Bms1, BMS1 ribosome biogenesis factor, Rattus norvegicus

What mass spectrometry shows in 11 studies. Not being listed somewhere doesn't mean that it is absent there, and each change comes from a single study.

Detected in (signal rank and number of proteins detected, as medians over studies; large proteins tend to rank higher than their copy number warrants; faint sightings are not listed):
heart primordium — rank 1800 of 7200 (1 study)
primitive heart tube — rank 2600 of 7100 (1 study)
R28 cells — rank 2000 of 4200 (1 study)
RCS cells — rank 2000 of 3400 (1 study)
INS-1 cells — rank 3100 of 5000 (1 study)
heart — rank 3900 of 6700 (1 study)
NR8383 cells — rank 3700 of 6000 (1 study)
INS-1E cells — rank 5500 of 10000 (1 study)
bone marrow mesenchymal stromal cells — rank 4700 of 7300 (1 study)

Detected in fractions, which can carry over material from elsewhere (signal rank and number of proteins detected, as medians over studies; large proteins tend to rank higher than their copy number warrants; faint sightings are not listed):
INS-1E cells, nucleus — rank 1700 of 9300 (1 study)

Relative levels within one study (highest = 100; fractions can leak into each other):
fractions of INS-1E cells: nucleus 100, membranes 15, whole 11, cytoplasm 2

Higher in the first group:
neonatal rat ventricular myocytes in culture | Tbx18 transduction vs GFP transduction | 1.4× (n=5)

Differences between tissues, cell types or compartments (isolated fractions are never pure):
Rattus norvegicus INS-1E cells | cytoplasm vs total lysate | 8× lower (n=3)
Rattus norvegicus INS-1E cells | nucleus vs total lysate | 8.5× higher (n=3)

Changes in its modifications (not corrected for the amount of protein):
S410 phosphorylation (A0A096MJ94): rat cardiac cells in an in vitro model of myocardial hypertrophy and fibrosis | myocardial hypertrophy and fibrosis model vs control | 1.7× lower (n=3)
S639 phosphorylation (A0A096MJ94): rat cardiac cells in an in vitro model of myocardial hypertrophy and fibrosis | myocardial hypertrophy and fibrosis model vs control | 1.9× lower (n=3)
S639 phosphorylation (A0A096MJ94): differentiated rat L6 myotubes | aripiprazole vs untreated | 1.7× higher (n=4)